CESA8 – Probable cellulose synthase A catalytic subunit 8 [UDP-forming], Oryza sativa

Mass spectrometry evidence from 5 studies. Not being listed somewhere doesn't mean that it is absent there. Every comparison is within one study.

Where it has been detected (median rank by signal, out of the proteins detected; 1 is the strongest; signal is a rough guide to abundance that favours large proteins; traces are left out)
* leaf; no. 2400 of 6200 (3 studies, 1000 to 4100)
* seed; no. 3200 of 6000 (1 study)
* shoot; no. 2800 of 4300 (1 study)

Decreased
* leaves of two-week-old hydroponically grown rice plants | 150 mM NaCl (12 h) vs untreated | 3.5-fold (n=3)

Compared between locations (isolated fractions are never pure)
* Oryza sativa | seed vs leaf | 1.7-fold lower (n=3)